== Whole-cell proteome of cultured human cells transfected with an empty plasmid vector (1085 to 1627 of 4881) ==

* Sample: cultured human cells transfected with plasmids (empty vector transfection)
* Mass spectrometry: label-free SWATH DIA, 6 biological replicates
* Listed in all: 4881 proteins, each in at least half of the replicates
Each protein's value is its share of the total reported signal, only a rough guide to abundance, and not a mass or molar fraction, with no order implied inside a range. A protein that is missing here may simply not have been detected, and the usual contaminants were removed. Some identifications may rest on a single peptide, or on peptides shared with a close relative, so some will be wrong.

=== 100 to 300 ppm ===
Symbol	Name
AASDHPPT	L-aminoadipate-semialdehyde dehydrogenase-phosphopantetheinyl transferase
ABHD10	Palmitoyl-protein thioesterase ABHD10, mitochondrial
ACACA	Acetyl-CoA carboxylase 1
ACAD9	Complex I assembly factor ACAD9, mitochondrial
ACO1	Cytoplasmic aconitate hydratase
ADI1	Acireductone dioxygenase
AFG3L2	Mitochondrial inner membrane m-AAA protease component AFG3L2
AK1	Adenylate kinase isoenzyme 1
AKAP12	A-kinase anchor protein 12
AKR1A1	Aldo-keto reductase family 1 member A1
ALDH3A2	Aldehyde dehydrogenase family 3 member A2
AP1B1	AP-1 complex subunit beta-1
AP1M1	AP-1 complex subunit mu-1
AP2A2	AP-2 complex subunit alpha-2
AP2B1	AP-2 complex subunit beta
AP2M1	AP-2 complex subunit mu
ARL2	ADP-ribosylation factor-like protein 2
ARPC1A	Actin-related protein 2/3 complex subunit 1A
ATP5MG	ATP synthase F(0) complex subunit g, mitochondrial
ATP6V1B2	V-type proton ATPase subunit B, brain isoform
ATXN7L3B	Ataxin-7-like protein 3B
CAPN1	Calpain-1 catalytic subunit
CAPRIN1	Caprin-1
CAPZA1	F-actin-capping protein subunit alpha-1
CBX5	Chromobox protein homolog 5
CDC73	Parafibromin
CEBPZ	CCAAT/enhancer-binding protein zeta
CELF1	CUGBP Elav-like family member 1
CLPP	ATP-dependent Clp protease proteolytic subunit, mitochondrial
CLPX	ATP-dependent clpX-like chaperone, mitochondrial
CLTA	Clathrin light chain A
CNDP2	Cytosolic non-specific dipeptidase
CNOT1	CCR4-NOT transcription complex subunit 1
COIL	Coilin
COPS6	COP9 signalosome complex subunit 6
COQ8A	Atypical kinase COQ8A, mitochondrial
COX6C	Cytochrome c oxidase subunit 6C
CPSF3	Cleavage and polyadenylation specificity factor subunit 3
CPT2	Carnitine O-palmitoyltransferase 2, mitochondrial
CSNK2A2	Casein kinase II subunit alpha'
CTH	Cystathionine gamma-lyase
CTNNB1	Catenin beta-1
CTNNBL1	Beta-catenin-like protein 1
CUL1	Cullin-1
CYP51A1	Lanosterol 14-alpha demethylase
DAD1	Dolichyl-diphosphooligosaccharide--protein glycosyltransferase subunit DAD1
DCXR	L-xylulose reductase
DDX20	Probable ATP-dependent RNA helicase DDX20
DDX41	Probable ATP-dependent RNA helicase DDX41
DFFA	DNA fragmentation factor subunit alpha
DHCR7	7-dehydrocholesterol reductase
DNAJB1	DnaJ homolog subfamily B member 1
DNM2	Dynamin-2
DPYSL2	Dihydropyrimidinase-related protein 2
DYNC1LI1	Cytoplasmic dynein 1 light intermediate chain 1
EIF1AX	Eukaryotic translation initiation factor 1A, X-chromosomal
EIF3H	Eukaryotic translation initiation factor 3 subunit H
EIF3K	Eukaryotic translation initiation factor 3 subunit K
EIF5A	Eukaryotic translation initiation factor 5A-1
ELP1	Elongator complex protein 1
ERH	Enhancer of rudimentary homolog
ESYT2	Extended synaptotagmin-2
EXOSC10	Exosome complex component 10
EXOSC6	Exosome complex component MTR3
EXOSC9	Exosome complex component RRP45
FABP5	Fatty acid-binding protein 5
FIP1L1	Pre-mRNA 3'-end-processing factor FIP1
G3BP2	Ras GTPase-activating protein-binding protein 2
GAA	Lysosomal alpha-glucosidase
GAPVD1	GTPase-activating protein and VPS9 domain-containing protein 1
GAR1	H/ACA ribonucleoprotein complex subunit 1
GATD3	Glutamine amidotransferase-like class 1 domain-containing protein 3, mitochondrial
GET3	ATPase GET3
GNB2	Guanine nucleotide-binding protein G(I)/G(S)/G(T) subunit beta-2
GRSF1	G-rich sequence factor 1
GTF3C4	General transcription factor 3C polypeptide 4
GTF3C5	General transcription factor 3C polypeptide 5
H1-10	Histone H1.10
HDAC1	Histone deacetylase 1
HDDC2	5'-deoxynucleotidase HDDC2
HEATR3	HEAT repeat-containing protein 3
HEXB	Beta-hexosaminidase subunit beta
HIBADH	3-hydroxyisobutyrate dehydrogenase, mitochondrial
HINT2	Adenosine 5'-monophosphoramidase HINT2
HMGA1	High mobility group protein HMG-I/HMG-Y
HMOX2	Heme oxygenase 2
HP1BP3	Heterochromatin protein 1-binding protein 3
HSP90AB4P	Putative heat shock protein HSP 90-beta 4
HSPA14	Heat shock 70 kDa protein 14
HSPA2	Heat shock-related 70 kDa protein 2
IDI1	Isopentenyl-diphosphate Delta-isomerase 1
IGF2R	Cation-independent mannose-6-phosphate receptor
IK	Protein Red
IPO9	Importin-9
ISOC2	Isochorismatase domain-containing protein 2
ITPA	Inosine triphosphate pyrophosphatase
KIF22	Kinesin-like protein KIF22
LAMP2	Lysosome-associated membrane glycoprotein 2
LSM2	U6 snRNA-associated Sm-like protein LSm2
LSM8	U6 snRNA-associated Sm-like protein LSm8
LYAR	Cell growth-regulating nucleolar protein
MANF	Mesencephalic astrocyte-derived neurotrophic factor
MIX23	Protein MIX23
MPG	DNA-3-methyladenine glycosylase
MRPL37	Large ribosomal subunit protein mL37
MRPL44	Large ribosomal subunit protein mL44
MRPS17	Small ribosomal subunit protein uS17m
MRPS27	Small ribosomal subunit protein mS27
MRPS28	Small ribosomal subunit protein bS1m
MRPS7	Small ribosomal subunit protein uS7m
MRPS9	Small ribosomal subunit protein uS9m
MRTO4	mRNA turnover protein 4 homolog
MYL12A	Myosin regulatory light chain 12A
NAA25	N-alpha-acetyltransferase 25, NatB auxiliary subunit
NAPA	Alpha-soluble NSF attachment protein
NDUFA10	NADH dehydrogenase [ubiquinone] 1 alpha subcomplex subunit 10, mitochondrial
NDUFA8	NADH dehydrogenase [ubiquinone] 1 alpha subcomplex subunit 8
NDUFAF2	NADH dehydrogenase [ubiquinone] 1 alpha subcomplex assembly factor 2
NIFK	MKI67 FHA domain-interacting nucleolar phosphoprotein
NIP7	60S ribosome subunit biogenesis protein NIP7 homolog
NOL11	Nucleolar protein 11
NOL6	Nucleolar protein 6
NSFL1C	NSFL1 cofactor p47
NUCB2	Nucleobindin-2
NUP43	Nucleoporin Nup43
NUP62	Nuclear pore glycoprotein p62
NUP88	Nuclear pore complex protein Nup88
NVL	Nuclear valosin-containing protein-like
OGA	Protein O-GlcNAcase
OPA1	Dynamin-like GTPase OPA1, mitochondrial
PAPSS1	Bifunctional 3'-phosphoadenosine 5'-phosphosulfate synthase 1
PDCD10	Programmed cell death protein 10
PEPD	Xaa-Pro dipeptidase
PGP	Glycerol-3-phosphate phosphatase
PIN1	Peptidyl-prolyl cis-trans isomerase NIMA-interacting 1
PITPNB	Phosphatidylinositol transfer protein beta isoform
PRDX4	Peroxiredoxin-4
PRPF3	U4/U6 small nuclear ribonucleoprotein Prp3
PRPS1	Ribose-phosphate pyrophosphokinase 1
PSME1	Proteasome activator complex subunit 1
PTPN1	Tyrosine-protein phosphatase non-receptor type 1
PUM3	Pumilio homolog 3
RAB14	Ras-related protein Rab-14
RABL3	Rab-like protein 3
RBM10	RNA-binding protein 10
RBM23	Probable RNA-binding protein 23
RBM28	RNA-binding protein 28
RCL1	RNA 3'-terminal phosphate cyclase-like protein
RECQL	ATP-dependent DNA helicase Q1
RPA2	Replication protein A 32 kDa subunit
RPF2	Ribosome production factor 2 homolog
RPL22L1	Ribosomal protein eL22-like
RPS17	Small ribosomal subunit protein eS17
SACM1L	Phosphatidylinositol-3-phosphatase SAC1
SAFB	Scaffold attachment factor B1
SAMM50	Sorting and assembly machinery component 50 homolog
SAR1A	Small COPII coat GTPase SAR1A
SEC23A	Protein transport protein Sec23A
SEC23IP	SEC23-interacting protein
SEC24C	Protein transport protein Sec24C
SEC31A	Protein transport protein Sec31A
SEC61A1	Protein transport protein Sec61 subunit alpha isoform 1
SEPTIN9	Septin-9
SF3A2	Splicing factor 3A subunit 2
SH3GL1	Endophilin-A2
SMARCC1	SWI/SNF complex subunit SMARCC1
SRPRA	Signal recognition particle receptor subunit alpha
SSBP1	Single-stranded DNA-binding protein, mitochondrial
STAU1	Double-stranded RNA-binding protein Staufen homolog 1
STXBP3	Syntaxin-binding protein 3
SUPT5H	Transcription elongation factor SPT5
TAF15	TATA-binding protein-associated factor 2N
TFG	Protein TFG
THOC6	THO complex subunit 6
TMEM43	Transmembrane protein 43
TP53BP1	TP53-binding protein 1
TRMT112	Multifunctional methyltransferase subunit TRM112-like protein
TWF2	Twinfilin-2
TXNL1	Thioredoxin-like protein 1
UBA3	NEDD8-activating enzyme E1 catalytic subunit
UBE2K	Ubiquitin-conjugating enzyme E2 K
UQCRH	Cytochrome b-c1 complex subunit 6, mitochondrial
UROD	Uroporphyrinogen decarboxylase
VAPB	Vesicle-associated membrane protein-associated protein B/C
VPS26A	Vacuolar protein sorting-associated protein 26A
VTA1	Vacuolar protein sorting-associated protein VTA1 homolog
WDR43	WD repeat-containing protein 43
YARS2	Tyrosine--tRNA ligase, mitochondrial
YWHAB	14-3-3 protein beta/alpha
ZFR	Zinc finger RNA-binding protein

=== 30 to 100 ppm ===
Gene name	Protein name
AATF	Protein AATF
ACAA1	3-ketoacyl-CoA thiolase, peroxisomal
ACAA2	3-ketoacyl-CoA thiolase, mitochondrial
ACADVL	Very long-chain specific acyl-CoA dehydrogenase, mitochondrial
ACSL4	Long-chain-fatty-acid--CoA ligase 4
ADD1	Alpha-adducin
ADNP	Activity-dependent neuroprotector homeobox protein
AFDN	Afadin
ALDH1L2	Mitochondrial 10-formyltetrahydrofolate dehydrogenase
ALDH6A1	Methylmalonate-semialdehyde/malonate-semialdehyde dehydrogenase [acylating], mitochondrial
AMPD2	AMP deaminase 2
AP1G1	AP-1 complex subunit gamma-1
AP3B1	AP-3 complex subunit beta-1
ARPC5	Actin-related protein 2/3 complex subunit 5
ASPH	Aspartyl/asparaginyl beta-hydroxylase
ATAD3A	ATPase family AAA domain-containing protein 3A
ATP5F1D	ATP synthase F(1) complex subunit delta, mitochondrial
ATP5MK	ATP synthase F(0) complex subunit k, mitochondrial
ATP5PB	ATP synthase peripheral stalk subunit b, mitochondrial
ATP6V1E1	V-type proton ATPase subunit E 1
ATPAF1	ATP synthase mitochondrial F1 complex assembly factor 1
ATXN2L	Ataxin-2-like protein
BAX	Apoptosis regulator BAX
BCS1L	Mitochondrial chaperone BCS1
BLVRA	Biliverdin reductase A
BRD2	Bromodomain-containing protein 2
BUD31	Protein BUD31 homolog
C9orf163	Uncharacterized protein C9orf163
CAPN2	Calpain-2 catalytic subunit
CAPNS1	Calpain small subunit 1
CARM1	Histone-arginine methyltransferase CARM1
CARS1	Cysteine--tRNA ligase, cytoplasmic
CCDC124	Coiled-coil domain-containing protein 124
CDC42	Cell division control protein 42 homolog
CDIPT	CDP-diacylglycerol--inositol 3-phosphatidyltransferase
CDK2	Cyclin-dependent kinase 2
CDK5	Cyclin-dependent kinase 5
CDKN2A	Cyclin-dependent kinase inhibitor 2A
CEPT1	Choline/ethanolaminephosphotransferase 1
CFAP20	Cilia- and flagella-associated protein 20
CFL2	Cofilin-2
CHCHD2	Coiled-coil-helix-coiled-coil-helix domain-containing protein 2
CHCHD3	MICOS complex subunit MIC19
CHERP	Calcium homeostasis endoplasmic reticulum protein
CIAPIN1	Anamorsin
CLNS1A	Methylosome subunit pICln
CLPB	Mitochondrial disaggregase
CNBP	CCHC-type zinc finger nucleic acid binding protein
CNIH4	Protein cornichon homolog 4
CNP	2',3'-cyclic-nucleotide 3'-phosphodiesterase
COA3	Cytochrome c oxidase assembly factor 3 homolog, mitochondrial
COPE	Coatomer subunit epsilon
COPS3	COP9 signalosome complex subunit 3
CORO1B	Coronin-1B
CRNKL1	Crooked neck-like protein 1
CSNK2B	Casein kinase II subunit beta
CSTF1	Cleavage stimulation factor subunit 1
CTPS2	CTP synthase 2
CUL3	Cullin-3
CUTA	Protein CutA
CYFIP1	Cytoplasmic FMR1-interacting protein 1
DBNL	Drebrin-like protein
DBT	Lipoamide acyltransferase component of branched-chain alpha-keto acid dehydrogenase complex, mitochondrial
DCAF13	DDB1- and CUL4-associated factor 13
DDRGK1	DDRGK domain-containing protein 1
DDT	D-dopachrome decarboxylase
DDX24	ATP-dependent RNA helicase DDX24
DDX52	Probable ATP-dependent RNA helicase DDX52
DENR	Density-regulated protein
DHFR	Dihydrofolate reductase
DHX16	Pre-mRNA-splicing factor ATP-dependent RNA helicase DHX16
DIABLO	Diablo IAP-binding mitochondrial protein
DNAJC11	DnaJ homolog subfamily C member 11
DNAJC9	DnaJ homolog subfamily C member 9
DOCK7	Dedicator of cytokinesis protein 7
DPM1	Dolichol-phosphate mannosyltransferase subunit 1
DPP3	Dipeptidyl peptidase 3
DRG2	Developmentally-regulated GTP-binding protein 2
DYNLL1	Dynein light chain 1, cytoplasmic
ECHDC1	Ethylmalonyl-CoA decarboxylase
EHD4	EH domain-containing protein 4
EIF2AK2	Interferon-induced, double-stranded RNA-activated protein kinase
EIF2B1	Translation initiation factor eIF2B subunit alpha
EIF2B3	Translation initiation factor eIF2B subunit gamma
EIF2B4	Translation initiation factor eIF2B subunit delta
EIF3J	Eukaryotic translation initiation factor 3 subunit J
EIF4B	Eukaryotic translation initiation factor 4B
ELOB	Elongin-B
EMC2	ER membrane protein complex subunit 2
EMD	Emerin
EML4	Echinoderm microtubule-associated protein-like 4
ENAH	Protein enabled homolog
EXOSC1	Exosome complex component CSL4
EXOSC2	Exosome complex component RRP4
EXOSC5	Exosome complex component RRP46
EXOSC7	Exosome complex component RRP42
FAM120A	Constitutive coactivator of PPAR-gamma-like protein 1
FAM162A	Protein FAM162A
FHL1	Four and a half LIM domains protein 1
FKBP2	Peptidyl-prolyl cis-trans isomerase FKBP2
FLII	Protein flightless-1 homolog
FLOT1	Flotillin-1
FLOT2	Flotillin-2
FTO	Alpha-ketoglutarate-dependent dioxygenase FTO
FXR2	RNA-binding protein FXR2
GCDH	Glutaryl-CoA dehydrogenase, mitochondrial
GCSH	Glycine cleavage system H protein, mitochondrial
GDPD1	Lysophospholipase D GDPD1
GFPT1	Glutamine--fructose-6-phosphate aminotransferase [isomerizing] 1
GINS3	DNA replication complex GINS protein PSF3
GLB1	Beta-galactosidase
GLMN	Glomulin
GLRX5	Glutaredoxin-related protein 5, mitochondrial
GLS	Glutaminase kidney isoform, mitochondrial
GMDS	GDP-mannose 4,6 dehydratase
GMPPB	Mannose-1-phosphate guanylyltransferase catalytic subunit beta
GNAI3	Guanine nucleotide-binding protein G(i) subunit alpha-3
GNB1	Guanine nucleotide-binding protein G(I)/G(S)/G(T) subunit beta-1
GNG12	Guanine nucleotide-binding protein G(I)/G(S)/G(O) subunit gamma-12
GNL1	Guanine nucleotide-binding protein-like 1
GNL2	Nucleolar GTP-binding protein 2
GNPNAT1	Glucosamine 6-phosphate N-acetyltransferase
GNS	N-acetylglucosamine-6-sulfatase
GPD2	Glycerol-3-phosphate dehydrogenase, mitochondrial
GSPT1	Eukaryotic peptide chain release factor GTP-binding subunit ERF3A
GSTM3	Glutathione S-transferase Mu 3
GTPBP1	GTP-binding protein 1
H1-0	Histone H1.0
H2AC14	Histone H2A type 1-J
H3C1	Histone H3.1
HAX1	HCLS1-associated protein X-1
HECTD1	E3 ubiquitin-protein ligase HECTD1
HIBCH	3-hydroxyisobutyryl-CoA hydrolase, mitochondrial
HK2	Hexokinase-2
HM13	Signal peptide peptidase
IDH3G	Isocitrate dehydrogenase [NAD] subunit gamma, mitochondrial
IFT27	Intraflagellar transport protein 27 homolog
IGF2BP2	Insulin-like growth factor 2 mRNA-binding protein 2
ILKAP	Integrin-linked kinase-associated serine/threonine phosphatase 2C
IMPA1	Inositol monophosphatase 1
ITGB1	Integrin beta-1
JUP	Junction plakoglobin
KDM1A	Lysine-specific histone demethylase 1A
KIF11	Kinesin-like protein KIF11
KIF2A	Kinesin-like protein KIF2A
KIFBP	KIF-binding protein
KPNA3	Importin subunit alpha-4
KRR1	KRR1 small subunit processome component homolog
KYAT3	Kynurenine--oxoglutarate transaminase 3
LACTB2	Endoribonuclease LACTB2
LANCL1	Glutathione S-transferase LANCL1
LARP7	La-related protein 7
LARS2	Leucine--tRNA ligase, mitochondrial
LMO7	LIM domain only protein 7
MACROH2A2	Core histone macro-H2A.2
MAD2L1	Mitotic spindle assembly checkpoint protein MAD2A
MAP1B	Microtubule-associated protein 1B
MARCKSL1	MARCKS-related protein
MAT2B	Methionine adenosyltransferase 2 subunit beta
METAP1	Methionine aminopeptidase 1
MLEC	Malectin
MOV10	Helicase MOV-10
MPC2	Mitochondrial pyruvate carrier 2
MRPL10	Large ribosomal subunit protein uL10m
MRPL13	Large ribosomal subunit protein uL13m
MRPL15	Large ribosomal subunit protein uL15m
MRPL39	Large ribosomal subunit protein mL39
MRPL4	Large ribosomal subunit protein uL4m
MRPL40	Large ribosomal subunit protein mL40
MRPL41	Large ribosomal subunit protein mL41
MRPL46	Large ribosomal subunit protein mL46
MRPL50	Large ribosomal subunit protein mL50
MRPL53	Large ribosomal subunit protein mL53
MRPL58	Large ribosomal subunit protein mL62
MRPS16	Small ribosomal subunit protein bS16m
MRPS2	Small ribosomal subunit protein uS2m
MRPS25	Small ribosomal subunit protein mS25
MRPS31	Small ribosomal subunit protein mS31
MRPS35	Small ribosomal subunit protein mS35
MRRF	Ribosome-recycling factor, mitochondrial
MTX1	Metaxin-1
MTX2	Metaxin-2
MYCBP	c-Myc-binding protein
MYO1B	Unconventional myosin-Ib
MYO1C	Unconventional myosin-Ic
NAA10	N-alpha-acetyltransferase 10
NCAPH	Condensin complex subunit 2
NCKAP1	Nck-associated protein 1
NCLN	BOS complex subunit NCLN
NCSTN	Nicastrin
NDUFA2	NADH dehydrogenase [ubiquinone] 1 alpha subcomplex subunit 2
NDUFA4	Cytochrome c oxidase subunit NDUFA4
NDUFAF7	Protein arginine methyltransferase NDUFAF7, mitochondrial
NDUFB4	NADH dehydrogenase [ubiquinone] 1 beta subcomplex subunit 4
NDUFS7	NADH dehydrogenase [ubiquinone] iron-sulfur protein 7, mitochondrial
NELFA	Negative elongation factor A
NELFCD	Negative elongation factor C/D
NENF	Neudesin
NHLRC2	NHL repeat-containing protein 2
NHP2	H/ACA ribonucleoprotein complex subunit 2
NKRF	NF-kappa-B-repressing factor
NOL10	Nucleolar protein 10
NOP9	Nucleolar protein 9
NPC2	NPC intracellular cholesterol transporter 2
NSA2	Ribosome biogenesis protein NSA2 homolog
NUP153	Nuclear pore complex protein Nup153
NUP188	Nucleoporin NUP188
NUP214	Nuclear pore complex protein Nup214
NUP35	Nucleoporin NUP35
NUP85	Nuclear pore complex protein Nup85
OGDH	2-oxoglutarate dehydrogenase complex component E1
P4HA1	Prolyl 4-hydroxylase subunit alpha-1
PACSIN2	Protein kinase C and casein kinase substrate in neurons protein 2
PAF1	RNA polymerase II-associated factor 1 homolog
PAFAH1B1	Platelet-activating factor acetylhydrolase IB subunit beta
PALS2	Protein PALS2
PDS5B	Sister chromatid cohesion protein PDS5 homolog B
PDXK	Pyridoxal kinase
PFDN5	Prefoldin subunit 5
PGM2	Phosphopentomutase
PHF5A	PHD finger-like domain-containing protein 5A
PHF6	PHD finger protein 6
PI4KA	Phosphatidylinositol 4-kinase alpha
PKN2	Serine/threonine-protein kinase N2
PLCG1	1-phosphatidylinositol 4,5-bisphosphate phosphodiesterase gamma-1
PLEC	Plectin
PLOD1	Procollagen-lysine,2-oxoglutarate 5-dioxygenase 1
PLPBP	Pyridoxal phosphate homeostasis protein
PLRG1	Pleiotropic regulator 1
POLR1A	DNA-directed RNA polymerase I subunit RPA1
POLR1G	DNA-directed RNA polymerase I subunit RPA34
POP1	Ribonucleases P/MRP protein subunit POP1
POTEJ	POTE ankyrin domain family member J
PPAN	Suppressor of SWI4 1 homolog
PPID	Peptidyl-prolyl cis-trans isomerase D
PPIF	Peptidyl-prolyl cis-trans isomerase F, mitochondrial
PPM1F	Protein phosphatase 1F
PPP5C	Serine/threonine-protein phosphatase 5
PQBP1	Polyglutamine-binding protein 1
PRMT3	Protein arginine N-methyltransferase 3
PRP4K	Serine/threonine-protein kinase PRP4 homolog
PRRC2A	Protein PRRC2A
PSME2	Proteasome activator complex subunit 2
PTGES2	Prostaglandin E synthase 2
PTK7	Inactive tyrosine-protein kinase 7
PTPRF	Receptor-type tyrosine-protein phosphatase F
PUS1	Pseudouridylate synthase 1 homolog
QTRT2	Queuine tRNA-ribosyltransferase accessory subunit 2
RAB2A	Ras-related protein Rab-2A
RAP1GDS1	Rap1 GTPase-GDP dissociation stimulator 1
RBM17	Splicing factor 45
RBM26	RNA-binding protein 26
RBM3	RNA-binding protein 3
RBM34	RNA-binding protein 34
RBM42	RNA-binding protein 42
RBM8A	RNA-binding protein 8A
RDH11	Retinol dehydrogenase 11
RFC1	Replication factor C subunit 1
RFC3	Replication factor C subunit 3
RIC8B	Chaperone Ric-8B
RPL28	Large ribosomal subunit protein eL28
RPP30	Ribonuclease P protein subunit p30
RPRD1A	Regulation of nuclear pre-mRNA domain-containing protein 1A
RPS4Y1	Small ribosomal subunit protein eS4, Y isoform 1
RRM2	Ribonucleoside-diphosphate reductase subunit M2
RRP9	U3 small nucleolar RNA-interacting protein 2
RSU1	Ras suppressor protein 1
RTCA	RNA 3'-terminal phosphate cyclase
SARS2	Serine--tRNA ligase, mitochondrial
SCO1	Protein SCO1 homolog, mitochondrial
SCRIB	Protein scribble homolog
SEC13	Protein SEC13 homolog
SEH1L	Nucleoporin SEH1
SEPHS1	Selenide, water dikinase 1
SERPINB6	Serpin B6
SIN3A	Paired amphipathic helix protein Sin3a
SLC16A1	Monocarboxylate transporter 1
SLC25A24	Mitochondrial adenyl nucleotide antiporter SLC25A24
SLC7A1	High affinity cationic amino acid transporter 1
SMARCE1	SWI/SNF-related matrix-associated actin-dependent regulator of chromatin subfamily E member 1
SNRPF	Small nuclear ribonucleoprotein F
SNW1	SNW domain-containing protein 1
SNX1	Sorting nexin-1
SNX6	Sorting nexin-6
SPAG9	C-Jun-amino-terminal kinase-interacting protein 4
SPCS2	Signal peptidase complex subunit 2
SPOUT1	28S rRNA (uridine-N(3))-methyltransferase
SPTLC1	Serine palmitoyltransferase 1
SRSF10	Serine/arginine-rich splicing factor 10
SRSF2	Serine/arginine-rich splicing factor 2
SRSF5	Serine/arginine-rich splicing factor 5
SRSF6	Serine/arginine-rich splicing factor 6
STAG2	Cohesin subunit SA-2
STAT1	Signal transducer and activator of transcription 1-alpha/beta
STX12	Syntaxin-12
SUGP2	SURP and G-patch domain-containing protein 2
SUGT1	Protein SGT1 homolog
SYAP1	Synapse-associated protein 1
SYPL1	Synaptophysin-like protein 1
TACO1	Translational activator of cytochrome c oxidase 1
TBCB	Tubulin-folding cofactor B
TBCD	Tubulin-specific chaperone D
TBR1	T-box brain protein 1
THOC1	THO complex subunit 1
THOC3	THO complex subunit 3
THOP1	Thimet oligopeptidase
TIAL1	Nucleolysin TIAR
TIMM8A	Mitochondrial import inner membrane translocase subunit Tim8 A
TIPRL	TIP41-like protein
TKFC	Triokinase/FMN cyclase
TMCO1	Calcium load-activated calcium channel
TMED5	Transmembrane emp24 domain-containing protein 5
TMEM109	Voltage-gated monoatomic cation channel TMEM109
TNPO3	Transportin-3
TOR1AIP1	Torsin-1A-interacting protein 1
TP53	Cellular tumor antigen p53
TPP2	Tripeptidyl-peptidase 2
TRAPPC3	Trafficking protein particle complex subunit 3
TRIP12	E3 ubiquitin-protein ligase TRIP12
TRMT6	tRNA (adenine(58)-N(1))-methyltransferase non-catalytic subunit TRM6
TSNAX	Translin-associated protein X
TSPO	Translocator protein
TTC1	Tetratricopeptide repeat protein 1
TYMS	Thymidylate synthase
UAP1	UDP-N-acetylhexosamine pyrophosphorylase
UBA6	Ubiquitin-like modifier-activating enzyme 6
UBE2O	(E3-independent) E2 ubiquitin-conjugating enzyme
UBR4	E3 ubiquitin-protein ligase UBR4
UCHL3	Ubiquitin carboxyl-terminal hydrolase isozyme L3
UFC1	Ubiquitin-fold modifier-conjugating enzyme 1
UFD1	Ubiquitin recognition factor in ER-associated degradation protein 1
UHRF1	E3 ubiquitin-protein ligase UHRF1
UQCR10	Cytochrome b-c1 complex subunit 9
UQCRB	Cytochrome b-c1 complex subunit 7
UQCRFS1	Cytochrome b-c1 complex subunit Rieske, mitochondrial
UQCRQ	Cytochrome b-c1 complex subunit 8
USP9X	Ubiquitin carboxyl-terminal hydrolase 9X
UTP14A	U3 small nucleolar RNA-associated protein 14 homolog A
UTP20	Small subunit processome component 20 homolog
VKORC1	Vitamin K epoxide reductase complex subunit 1
VMA21	Vacuolar ATPase assembly integral membrane protein VMA21
VPS4A	Vacuolar protein sorting-associated protein 4A
WASC3_HUMAN	WASH complex subunit 3 (Coiled-coil domain-containing protein 53)
WDR6	tRNA (34-2'-O)-methyltransferase regulator WDR6
XPNPEP1	Xaa-Pro aminopeptidase 1
YBX3	Y-box-binding protein 3
ZC3H11A	Zinc finger CCCH domain-containing protein 11A
ZC3H15	Zinc finger CCCH domain-containing protein 15
ZCCHC8	Zinc finger CCHC domain-containing protein 8
ZMPSTE24	CAAX prenyl protease 1 homolog
ZNF207	BUB3-interacting and GLEBS motif-containing protein ZNF207
ZNF638	Zinc finger protein 638
ZW10	Centromere/kinetochore protein zw10 homolog